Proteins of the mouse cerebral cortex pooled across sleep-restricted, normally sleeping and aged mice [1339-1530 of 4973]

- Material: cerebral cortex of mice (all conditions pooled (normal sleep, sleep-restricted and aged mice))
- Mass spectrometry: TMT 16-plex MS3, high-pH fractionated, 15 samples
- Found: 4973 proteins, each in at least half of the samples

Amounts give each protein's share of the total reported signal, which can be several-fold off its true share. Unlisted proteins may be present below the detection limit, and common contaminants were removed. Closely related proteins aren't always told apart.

rank	gene	abundance (ppm)
1339	Pck2	200
1340	Cab39	200
1341	Psmb2	200
1342	Fus	200
1343	Gsn	200
1344	Elavl1	200
1345	Phactr1	200
1346	Cast	200
1347	Acsl1	200
1348	Ddx17	200
1349	Cenpv	200
1350	Magi1	200
1351	Gss	200
1352	Scrn3	200
1353	Ppa2	200
1354	Hcn2	200
1355	Pitpnc1	200
1356	Cit	200
1357	Rab35	200
1358	Slc27a4	200
1359	Tmsb4x	200
1360	Nipsnap2	200
1361	Nisch	200
1362	Slc2a3	200
1363	Arf5	190
1364	Ak4	190
1365	Auh	190
1366	Uqcrh	190
1367	Txnl1	190
1368	Hibadh	190
1369	Gpc1	190
1370	Rnmt	190
1371	Cbr3	190
1372	Ppfia2	190
1373	Prmt1	190
1374	Arf6	190
1375	Twf1	190
1376	Mcu	190
1377	Tnks1bp1	190
1378	Afg2a/Katnal2	190
1379	Armc6	190
1380	Trappc9	190
1381	Prex1	190
1382	Asl	190
1383	Crat	190
1384	Itgb1	190
1385	Vapb	190
1386	Ptk2	190
1387	Arpc4	190
1388	Pgp	190
1389	Rad23a	190
1390	Hsdl2	190
1391	Fbxo41	190
1392	Ttyh1	190
1393	Eif4a1	190
1394	Eif3j1/Eif3j2	190
1395	Map1s	190
1396	Ncald	190
1397	Trim9	190
1398	Bag5	190
1399	Pitpnm1	190
1400	U2af2	190
1401	Pdpr	190
1402	Ilf3	190
1403	Nif3l1	190
1404	Chchd6	190
1405	Arfgef1	190
1406	Rps17	190
1407	Psmb3	190
1408	Apoe	190
1409	Cops6	190
1410	Srrt	190
1411	Fabp5	190
1412	Sec22b	190
1413	Endod1	190
1414	Csnk2b	180
1415	Ociad2	180
1416	Tomm40	180
1417	Tbc1d10b	180
1418	Stk24	180
1419	Pip4k2c	180
1420	Cyria	180
1421	Atad1	180
1422	Khdrbs1	180
1423	Pdxp	180
1424	Uba6	180
1425	Rab10	180
1426	Ipo4	180
1427	Ccar1	180
1428	Acsl4	180
1429	Bcr	180
1430	Blvrb	180
1431	Ntrk2	180
1432	Ide	180
1433	Ndufa5	180
1434	Oplah	180
1435	Blvra	180
1436	Adcy2	180
1437	Nedd4l	180
1438	Apoo	180
1439	Diaph1	180
1440	Eif5	180
1441	Ptpn9	180
1442	Nampt	180
1443	Th	180
1444	Ndrg1	180
1445	Faah	180
1446	Pdia6	180
1447	Tomm34	180
1448	Ndrg4	180
1449	Crk	180
1450	Gpsm1	180
1451	Pik3r1	180
1452	Arpc3	180
1453	Vps26b	180
1454	Gna11	180
1455	Uqcrb	180
1456	Ablim2	180
1457	Ephx2	180
1458	Ppp1r1b	180
1459	Arvcf	180
1460	Ilk	180
1461	Rps19	180
1462	Oscp1	180
1463	Gsk3a	180
1464	Acat2	180
1465	Fxyd6	180
1466	Gba2	180
1467	Neo1	180
1468	Gnal	180
1469	C3	180
1470	Scg3	180
1471	Kiaa1549	180
1472	Prkca	180
1473	Flnb	180
1474	Kars1	180
1475	Cops7a	180
1476	Fubp1	180
1477	Pepd	180
1478	Stk32c	180
1479	Gga3	180
1480	Psmd4	180
1481	Eml2	180
1482	Aldh3a2	180
1483	Dnajb1	180
1484	Mtmr1	180
1485	Chgb	180
1486	Ablim1	180
1487	Larp1	180
1488	Clptm1	180
1489	Cacng3	180
1490	Echdc1	180
1491	Celf2	170
1492	Osbpl8	170
1493	Cplx2	170
1494	Acadm	170
1495	Pcmt1	170
1496	Pfas	170
1497	Trim32	170
1498	Abhd6	170
1499	Ndufa13	170
1500	Cnot1	170
1501	Fahd2a	170
1502	Ppt1	170
1503	Synpr	170
1504	Limch1	170
1505	Adcy5	170
1506	Eri3	170
1507	Katnb1	170
1508	Acot2	170
1509	Ranbp1	170
1510	Hmox2	170
1511	Myh11	170
1512	Ampd2	170
1513	Eif2s1	170
1514	H1-4	170
1515	Gltp	170
1516	Aldh18a1	170
1517	Ajm1	170
1518	Dhodh	170
1519	Pde4d	170
1520	Plxnc1	170
1521	Gaa	170
1522	Rpl31	170
1523	Cds2	170
1524	Dbt	170
1525	Mras	170
1526	Asns	170
1527	Ptpra	170
1528	Rpl10a	170
1529	Gabbr2	170
1530	Dnajc7	170